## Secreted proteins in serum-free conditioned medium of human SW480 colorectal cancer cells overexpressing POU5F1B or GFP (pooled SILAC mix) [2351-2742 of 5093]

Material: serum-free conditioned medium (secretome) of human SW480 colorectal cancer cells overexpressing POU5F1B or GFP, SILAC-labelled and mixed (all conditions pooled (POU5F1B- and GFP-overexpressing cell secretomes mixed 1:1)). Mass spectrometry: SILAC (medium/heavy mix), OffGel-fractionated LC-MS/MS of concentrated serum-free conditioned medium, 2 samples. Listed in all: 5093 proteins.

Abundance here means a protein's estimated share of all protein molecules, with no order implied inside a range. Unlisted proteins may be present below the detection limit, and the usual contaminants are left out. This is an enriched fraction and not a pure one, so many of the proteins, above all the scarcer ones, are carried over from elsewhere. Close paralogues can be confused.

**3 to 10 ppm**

| Gene | Accession | Usual location |
| --- | --- | --- |
| A2ML1 | A8K2U0 | secreted |
| ABCF1 | Q8NE71 | cytoplasm and nucleus |
| ACP3 | P15309 | secreted and cell membrane |
| ACSS2 | Q9NR19 | cytoplasm and cytosol |
| ACVR1 | Q04771 | membrane |
| ADAM19 | Q9H013 | membrane |
| ADGRG2 | Q8IZP9 | apical cell membrane |
| ADNP | Q9H2P0 | nucleus and chromosome |
| ADO | Q96SZ5 |  |
| AFG3L2 | Q9Y4W6 | mitochondrion |
| AHCYL1 | O43865 | endoplasmic reticulum and cytoplasm |
| AIP | O00170 | cytoplasm |
| AKR7A2 | O43488 | mitochondrion and Golgi |
| AMDHD1 | Q96NU7 |  |
| AMZ2 | Q86W34 |  |
| ANAPC10 | Q9UM13 |  |
| ANKFY1 | Q9P2R3 | cytoplasm and endosome membrane |
| ANLN | Q9NQW6 | nucleus and cytoplasm |
| ANXA8L1/ANXA8 | Q5VT79 |  |
| AP1G1 | O43747 | Golgi and cytoplasmic vesicle |
| ARF4 | P18085 | Golgi and membrane |
| ARFIP1 | P53367 | Golgi |
| ARHGAP12 | Q8IWW6 |  |
| ARIH1 | Q9Y4X5 | cytoplasm and nucleus |
| ARMC10 | Q8N2F6 | endoplasmic reticulum and mitochondrion |
| ASB9 | Q96DX5 | mitochondrion |
| ATP5F1A | P25705 | mitochondrion and cell membrane |
| ATP6V1E1/ATP6V1E2 | P36543 | apical cell membrane and cytoplasmic vesicle |
| B3GAT3 | O94766 | Golgi |
| B4DLN1 | B4DLN1 |  |
| B4GALT4 | O60513 | Golgi and secreted |
| BACE2 | Q9Y5Z0 | cell membrane and Golgi |
| BAD | Q92934 | mitochondrion and cytoplasm |
| BCAS2 | O75934 | nucleus and nucleolus |
| BCHE | P06276 | secreted |
| BCOR | Q6W2J9 | nucleus |
| BICC1 | Q9H694 | cytoplasm |
| BLOC1S2 | Q6QNY1 | cytoplasm and cytoskeleton |
| BOC | Q9BWV1 | cell membrane |
| BRIX1 | Q8TDN6 | nucleus and nucleolus |
| C1orf159 | Q96HA4 | membrane |
| C1orf174 | Q8IYL3 | nucleus |
| C8orf33 | Q9H7E9 |  |
| CAMSAP2 | Q08AD1 | cytoplasm and cytoskeleton |
| CAP2 | P40123 | cell membrane |
| CAPN2 | P17655 | cytoplasm and cell membrane |
| CASP6 | P55212 | cytoplasm and nucleus |
| CCDC126 | Q96EE4 | secreted |
| CCDC6 | Q16204 | cytoplasm and cytoskeleton |
| CCNK | O75909 | nucleus |
| CD82 | P27701 | cell membrane and cytoplasmic vesicle |
| CDC34 | P49427 | cytoplasm and nucleus |
| CDH2 | P19022 | cell membrane and sarcolemma |
| CDH6 | P55285 | cell membrane |
| CDK6 | Q00534 | cytoplasm and nucleus |
| CEMIP | Q8WUJ3 | nucleus and cytoplasm |
| CEMIP2 | Q9UHN6 | cell membrane |
| CFDP1 | Q9UEE9 | chromosome and centromere |
| CFI | P05156 | secreted and extracellular space |
| CGGBP1 | Q9UFW8 | nucleus |
| CHMP2A | O43633 | late endosome membrane and nucleus |
| CHMP2B | Q9UQN3 | cytoplasm and cytosol |
| CHST13 | Q8NET6 | Golgi |
| CLDN1 | O95832 | cell junction and tight junction |
| CNNM3 | Q8NE01 | cell membrane |
| COA4 | Q9NYJ1 | mitochondrion |
| COL14A1 | Q05707 | secreted and extracellular space |
| COLGALT1 | Q8NBJ5 | endoplasmic reticulum |
| COMMD9 | Q9P000 | nucleus and cytoplasmic vesicle |
| COPZ1 | P61923 | cytoplasm and Golgi |
| COX4I1 | P13073 | mitochondrion |
| CPD | O75976 | cell membrane |
| CPSF1 | Q10570 | nucleus and nucleoplasm |
| CPSF3 | Q9UKF6 | nucleus |
| CPSF7 | Q8N684 | nucleus and cytoplasm |
| CPVL | Q9H3G5 |  |
| CPXM1 | Q96SM3 | secreted |
| CRIPT | Q9P021 | cytoplasm and synapse |
| CTHRC1 | Q96CG8 | secreted and extracellular space |
| CTPS2 | Q9NRF8 |  |
| CUL2 | Q13617 | nucleus |
| CUL4B | Q13620 | cytoplasm and nucleus |
| CUX2 | O14529 | nucleus |
| DBR1 | Q9UK59 | nucleus |
| DCLK1 | O15075 |  |
| DCTN1 | Q14203 | cytoplasm and cytoskeleton |
| DDI2 | Q5TDH0 | cytoplasm and cytosol |
| DDX17 | Q92841 | nucleus and nucleolus |
| DDX19A | Q9NUU7 | cytoplasm and nucleus |
| DDX24 | Q9GZR7 | cytoplasm and nucleus |
| DGCR2 | P98153 | membrane |
| DHPS | P49366 |  |
| DHX36 | Q9H2U1 | nucleus and cytoplasm |
| DIAPH1 | O60610 | cell membrane and cell projection |
| DIP2A | Q14689 | cell membrane and mitochondrion |
| DMKN | Q6E0U4 | secreted |
| DNAH8 | Q96JB1 | cytoplasm and cytoskeleton |
| DRAXIN | Q8NBI3 | secreted |
| DTD2 | Q96FN9 | cytoplasm |
| DYNC1H1 | Q14204 | cytoplasm and cytoskeleton |
| ECT2L | Q008S8 |  |
| EED | O75530 | nucleus and chromosome |
| EEF1E1 | O43324 | cytoplasm and cytosol |
| EHHADH | Q08426 | peroxisome |
| EIF3K | Q9UBQ5 | nucleus and cytoplasm |
| ELAC2 | Q9BQ52 | mitochondrion and nucleus |
| ELOA | Q14241 | nucleus |
| EPB41L2 | O43491 | cytoplasm and cytoskeleton |
| EPHA1 | P21709 | cell membrane |
| EPS8L2 | Q9H6S3 | cytoplasm and cell projection |
| ERBB2 | P04626 | cell membrane and cell projection |
| ERVK3-1 | B3KNS4 |  |
| ESYT1 | Q9BSJ8 | endoplasmic reticulum and cell membrane |
| ETFA | P13804 | mitochondrion |
| F11 | P03951 | secreted |
| F1MER7 | F1MER7 |  |
| FABP6 | P51161 | cytoplasm and membrane |
| FAP | Q12884 | cell surface and cell membrane |
| FARSA | Q9Y285 | cytoplasm |
| FAS | P25445 | cell membrane and membrane raft |
| FBLN7 | Q53RD9 | secreted and extracellular space |
| FDX1 | P10109 | mitochondrion |
| FLOT1 | O75955 | cell membrane and endosome |
| FNTB | P49356 |  |
| FOLR1 | P15328 | cell membrane and apical cell membrane |
| FTO | Q9C0B1 | nucleus and cytoplasm |
| G3N3Q3 | G3N3Q3 |  |
| GALK2 | Q01415 |  |
| GALNT18 | Q6P9A2 | Golgi |
| GEMIN6 | Q8WXD5 | nucleus and nucleoplasm |
| GET3 | A5PJI5 | cytoplasm and endoplasmic reticulum |
| GINS1 | Q14691 | nucleus and chromosome |
| GINS2 | Q9Y248 | nucleus and chromosome |
| GMPR | P36959 |  |
| GPN1 | Q9HCN4 | cytoplasm and nucleus |
| GPR180 | Q86V85 | membrane |
| GPX1 | P07203 | cytoplasm and mitochondrion |
| GSDMA | Q96QA5 | cytoplasm and perinuclear region |
| GYS1 | P13807 |  |
| H1-2/H1-3 | P16403 | nucleus and chromosome |
| HCCS | P53701 | mitochondrion and membrane |
| HCFC1 | P51610 | cytoplasm and nucleus |
| HDAC7 | Q8WUI4 | nucleus and cytoplasm |
| HDDC3 | Q8N4P3 |  |
| HDGFL2 | Q7Z4V5 | nucleus and cytoplasm |
| HDLBP | Q00341 | cytoplasm and nucleus |
| HEMK2 | Q9Y5N5 | nucleus |
| HMGN3 | Q15651 | nucleus |
| HPD | P32754 | cytoplasm and endoplasmic reticulum |
| HPF1 | Q9NWY4 | chromosome and nucleus |
| HSD17B4 | P51659 | peroxisome |
| HSPA4L | O95757 | cytoplasm and nucleus |
| HTATSF1 | O43719 | nucleus and chromosome |
| HTT | P42858 | cytoplasm and nucleus |
| IARS2 | Q9NSE4 | mitochondrion |
| IDUA | P35475 | lysosome |
| IFI35 | P80217 | cytoplasm and nucleus |
| IFNAR2-IL10RB | H0Y3Z8 |  |
| IGBP1 | P78318 | cytoplasm |
| IKBKG | Q9Y6K9 | cytoplasm and nucleus |
| IL1R2 | P27930 | secreted and cell membrane |
| IL1RN | P18510 | secreted and cytoplasm |
| IMPA2 | O14732 | cytoplasm |
| IRGQ | Q8WZA9 | lysosome and cytoplasmic vesicle |
| ISM1 | B1AKI9 | secreted |
| ITGA2 | P17301 | membrane |
| JAG2 | Q9Y219 | membrane |
| KAT7 | O95251 | nucleus and chromosome |
| KCNAB2 | Q13303 | cytoplasm and membrane |
| KIRREL1 | Q96J84 | cell membrane |
| KLC1 | Q07866 | cell projection and growth cone |
| KMT2A | Q03164 | nucleus |
| KREMEN1 | Q96MU8 | cell membrane |
| LARP4 | Q71RC2 | cytoplasm and stress granule |
| LARS1 | Q9P2J5 | cytoplasm |
| LIMK2 | P53671 | cytoplasm and cytoskeleton |
| LIMS1 | P48059 | cell junction and focal adhesion |
| LMAN1 | P49257 | endoplasmic reticulum and Golgi |
| LRIG1 | Q96JA1 | cell membrane |
| LRPAP1 | P30533 | rough endoplasmic reticulum lumen and endoplasmic reticulum |
| LRRC20 | Q8TCA0 |  |
| LSM12 | Q3MHD2 | cytoplasm |
| LSM14A | Q8ND56 | cytoplasm and p-body |
| LTBP1 | Q14766 | secreted and extracellular space |
| LY6D | Q14210 | cell membrane |
| MAFG | O15525 | nucleus |
| MAP3K11 | Q16584 | cytoplasm and cytoskeleton |
| MAP7D1 | Q3KQU3 | cytoplasm and cytoskeleton |
| MAPDA | Q6DHV7 |  |
| MAPK15 | Q8TD08 | cytoplasm and cytoskeleton |
| MAPKAP1 | Q9BPZ7 | cell membrane and endoplasmic reticulum |
| MARS1 | P56192 | cytoplasm and cytosol |
| MCMBP | Q9BTE3 | nucleus |
| MDC1 | Q14676 | nucleus and chromosome |
| ME2 | P23368 | mitochondrion |
| MEIS1 | O00470 | nucleus |
| MGAT1 | P26572 | Golgi and cytoplasm |
| MLF2 | Q15773 | cytoplasm and nucleus |
| MPHOSPH10 | O00566 | nucleus and nucleolus |
| MPZL2 | O60487 | membrane |
| MVB12B | Q9H7P6 | endosome and late endosome membrane |
| MYH13 | Q9UKX3 | cytoplasm and myofibril |
| MYOF | Q9NZM1 | cell membrane and nucleus |
| NCAPH | Q15003 | nucleus and cytoplasm |
| NCOA5 | Q9HCD5 | nucleus |
| NCSTN | Q92542 | membrane and cytoplasmic vesicle membrane |
| NDST1 | P52848 | Golgi |
| NGDN | Q8NEJ9 | nucleus and nucleolus |
| NHERF2 | Q15599 | endomembrane system and nucleus |
| NIP7 | Q9Y221 | nucleus and nucleolus |
| NISCH | Q9Y2I1 | cell membrane and cytoplasm |
| NOLC1 | Q14978 | nucleus and nucleolus |
| NOTCH1 | P46531 | cell membrane and late endosome membrane |
| NPLOC4 | Q8TAT6 | cytoplasm and cytosol |
| NSF | P46459 | cytoplasm |
| NSMAF | Q92636 |  |
| NSRP1 | Q9H0G5 | nucleus |
| NUB1 | Q9Y5A7 | nucleus |
| OGA | O60502 | nucleus and cytoplasm |
| OGFOD3 | Q6PK18 | membrane |
| OLFML2A | Q68BL7 | secreted |
| OMD | Q99983 | secreted and extracellular space |
| OPLAH | O14841 | cytoplasm and cytosol |
| OTUB2 | Q96DC9 |  |
| PAIP1 | Q9H074 | cytoplasm |
| PAK1IP1 | Q9NWT1 | nucleus and nucleolus |
| PARVB | Q9HBI1 | cell junction and focal adhesion |
| PAWR | Q96IZ0 | cytoplasm and nucleus |
| PCSK7 | Q16549 | Golgi |
| PCYT1A | P49585 | cytoplasm and cytosol |
| PES1 | O00541 | nucleus and nucleolus |
| PHB2 | Q99623 | mitochondrion and cytoplasm |
| PHGDH | O43175 |  |
| PINX1 | Q96BK5 | nucleus and nucleolus |
| PKP1 | Q13835 | cell junction and desmosome |
| PKP3 | Q9Y446 | nucleus and cell junction |
| PLSCR1 | O15162 | cell membrane and nucleus |
| PLXDC2 | Q6UX71 | membrane |
| PM20D2 | Q8IYS1 |  |
| POF1B | Q8WVV4 | cell junction and tight junction |
| POLDIP2 | Q9Y2S7 | mitochondrion and nucleus |
| POLR1C | O15160 | nucleus and nucleolus |
| POLR1D | P0DPB6 | nucleus and nucleolus |
| POLR2I | P36954 | nucleus and nucleolus |
| POLR2J/POLR2J3/POLR2J2 | P52435 | nucleus |
| PPM1H | Q9ULR3 | nucleus and cytoplasm |
| PPP1R11 | O60927 |  |
| PPP3R1 | P63098 | cytoplasm and cytosol |
| PPP4R3A | Q6IN85 | cytoplasm and cytoskeleton |
| PPP6R3 | Q5H9R7 | cytoplasm and nucleus |
| PPWD1 | Q96BP3 | nucleus |
| PRCC | Q92733 | nucleus |
| PRKAR2A | P13861 | cytoplasm and cell membrane |
| PRKDC | P78527 | nucleus and nucleolus |
| PRKRIP1 | Q9H875 | nucleus and nucleolus |
| PRPF38A | Q8NAV1 | nucleus |
| PRPF4 | O43172 | nucleus |
| PRPS2 | P11908 |  |
| PRPSAP2 | O60256 |  |
| PRRC2C | Q9Y520 | cytoplasm and stress granule |
| PTGR2 | Q8N8N7 | cytoplasm |
| PTP4A2 | Q12974 | cell membrane and early endosome |
| PTPRZ1 | P23471 | cell membrane and secreted |
| PYCR3 | Q53H96 | cytoplasm |
| QNG1 | Q5T6V5 |  |
| QTRT1 | Q9BXR0 | cytoplasm and mitochondrion |
| RABEP2 | Q9H5N1 | cytoplasm and early endosome |
| RACGAP1 | Q9H0H5 | nucleus and cytoplasm |
| RAP1GDS1 | P52306 | cytoplasm and cytosol |
| RAP2B | P61225 | recycling endosome membrane |
| RAP2C | Q9Y3L5 | cytoplasm and recycling endosome membrane |
| RBBP5 | Q15291 | nucleus |
| RBM39 | Q14498 | nucleus |
| RBP7 | Q96R05 | cytoplasm |
| RBX1 | P62877 | cytoplasm and nucleus |
| RCN3 | Q96D15 | endoplasmic reticulum |
| RECK | O95980 | cell membrane |
| RFK | Q969G6 | cytoplasm |
| RIF1 | Q5UIP0 | nucleus and chromosome |
| RNASE7 | Q9H1E1 | secreted |
| RNF13 | O43567 | endoplasmic reticulum and late endosome membrane |
| RNF181 | Q9P0P0 |  |
| RNPS1 | Q15287 | nucleus and cytoplasm |
| ROR1 | Q01973 | membrane and cell projection |
| RP2 | O75695 | cell membrane and cell projection |
| RPA3 | P35244 | nucleus |
| RPN1 | P04843 | endoplasmic reticulum and melanosome |
| RRM1 | P23921 | cytoplasm |
| RRP1 | P56182 | nucleus and nucleolus |
| RRP15 | Q9Y3B9 |  |
| RRS1 | Q15050 | nucleus and nucleolus |
| RXYLT1 | Q9Y2B1 | Golgi |
| SAFB2 | Q14151 | cytoplasm and nucleus |
| SAP18 | O00422 | nucleus and cytoplasm |
| SAP30BP | Q9UHR5 | nucleus |
| SCAF11 | Q99590 | nucleus |
| SCARB1 | Q8WTV0 | cell membrane and membrane |
| SEC24C | P53992 | cytoplasmic vesicle and copii-coated vesicle membrane |
| SEC31A | O94979 | cytoplasm and cytoplasmic vesicle |
| SEC61B | P60468 | endoplasmic reticulum |
| SEMA5A | Q13591 | membrane |
| SERPINB2 | P05120 | cytoplasm and secreted |
| SETD2 | Q9BYW2 | nucleus and chromosome |
| SF3B6 | Q9Y3B4 | nucleus |
| SH2D4A | Q9H788 | cytoplasm |
| SH3BGRL2 | Q9UJC5 | nucleus |
| SH3GL1 | Q99961 | cytoplasm and early endosome membrane |
| SH3KBP1 | Q96B97 | cytoplasm and cytoskeleton |
| SHBG | P04278 | secreted |
| SIL1 | Q9H173 | endoplasmic reticulum |
| SLC38A1 | Q9H2H9 | cell membrane |
| SLC38A2 | Q96QD8 | cell membrane |
| SLC38A5 | Q8WUX1 | cell membrane |
| SLC39A14 | Q15043 | cell membrane and apical cell membrane |
| SLC5A6 | Q9Y289 | cell membrane and apical cell membrane |
| SLC7A1 | P30825 | cell membrane |
| SMC3 | Q9UQE7 | nucleus and chromosome |
| SMU1 | Q2TAY7 | cytoplasm and nucleus |
| SMYD5 | Q6GMV2 | cytoplasm |
| SNIP1 | Q8TAD8 | nucleus |
| SNX1 | Q13596 | endosome membrane and Golgi |
| SNX27 | Q96L92 | early endosome membrane and cytoplasm |
| SNX9 | Q9Y5X1 | cytoplasmic vesicle membrane and cell membrane |
| SORBS3 | O60504 | cell junction and cytoplasm |
| SPAG9 | O60271 | cytoplasm and perinuclear region |
| SPATS2L | Q9NUQ6 | cytoplasm and nucleus |
| SPR | P35270 | cytoplasm |
| SPRY4 | Q9C004 | cytoplasm and cell projection |
| SRC | P12931 | cell membrane and mitochondrion |
| SRGAP2 | O75044 | cell membrane and cell projection |
| SRRM1 | Q8IYB3 | nucleus |
| STXBP1 | P61764 | cytoplasm and cytosol |
| SUCLG2 | Q96I99 | mitochondrion |
| SYNGR2 | O43760 | cytoplasmic vesicle membrane and cytoplasmic vesicle |
| TBC1D22B | Q9NU19 |  |
| TCEAL3/TCEAL5/TCEAL6 | Q969E4 | nucleus |
| TDP1 | Q9NUW8 | nucleus and cytoplasm |
| TGFBR2 | P37173 | cell membrane and membrane raft |
| THAP12 | O43422 |  |
| THG1L | Q9NWX6 | cytoplasm and mitochondrion |
| TIMP3 | P35625 | secreted and extracellular space |
| TLE3 | Q04726 | nucleus |
| TMED2 | Q15363 | cytoplasmic vesicle membrane and cytoplasmic vesicle |
| TMEM25 | Q86YD3 | cell membrane and secreted |
| TNFRSF14 | Q92956 | cell membrane |
| TNKS1BP1 | Q9C0C2 | nucleus and cytoplasm |
| TNPO3 | Q9Y5L0 | nucleus and cytoplasm |
| TOR1A | O14656 | endoplasmic reticulum and nucleus |
| TOR1AIP1 | Q5JTV8 | nucleus |
| TP53 | P04637 | cytoplasm and nucleus |
| TPBG | Q13641 | cell membrane |
| TPK1 | Q9H3S4 |  |
| TPMT | P51580 | cytoplasm |
| TPX2 | Q9ULW0 | nucleus and cytoplasm |
| TRAPPC3 | O43617 | Golgi and endoplasmic reticulum |
| TRIM29 | Q14134 | cytoplasm and lysosome |
| TRIR | Q9BQ61 |  |
| TSPAN3 | O60637 | membrane |
| TSSC4 | Q9Y5U2 | nucleus and cytoplasm |
| TUBB3 | Q13509 | cytoplasm and cytoskeleton |
| TUFM | P49411 | mitochondrion |
| TYMS | P04818 | nucleus and cytoplasm |
| U2AF1 | Q01081 | nucleus |
| UBA5 | Q9GZZ9 | cytoplasm and nucleus |
| UBA6 | A0AVT1 |  |
| UBAP2 | Q5T6F2 | nucleus and chromosome |
| UBE2C | O00762 |  |
| UBTD2 | Q8WUN7 | cytoplasm |
| UBTF | P17480 | nucleus and nucleolus |
| UCK2 | Q9BZX2 |  |
| UGGT1 | Q9NYU2 | endoplasmic reticulum |
| UPF3B | Q9BZI7 | nucleus and cytoplasm |
| USO1 | O60763 | cytoplasm and cytosol |
| USP15 | Q9Y4E8 | cytoplasm and nucleus |
| USP9X | Q93008 | cytoplasm and cytosol |
| USPL1 | Q5W0Q7 | nucleus and cajal body |
| UTP11 | Q9Y3A2 | nucleus and nucleolus |
| UTP23 | Q9BRU9 | nucleus and nucleolus |
| VAMP5 | O95183 | cell membrane and endomembrane system |
| VDAC2 | P45880 | mitochondrion and membrane |
| VIL1 | P09327 | cytoplasm and cytoskeleton |
| VPS25 | Q9BRG1 | cytoplasm and endosome membrane |
| VPS4A | Q9UN37 | late endosome membrane and midbody |
| VPS4B | O75351 | late endosome membrane |
| WTAP | Q15007 | nucleus and nucleoplasm |
| XRCC1 | P18887 | nucleus and chromosome |
| YTHDF1 | Q9BYJ9 | cytoplasm and p-body |
| ZMAT2 | Q96NC0 | nucleus |
| ZNF185 | O15231 | cytoplasm and cytoskeleton |
| ZNF254 | O75437 | nucleus |
| ZNF622 | Q969S3 | cytoplasm and nucleus |
| ZRANB2 | O95218 | nucleus |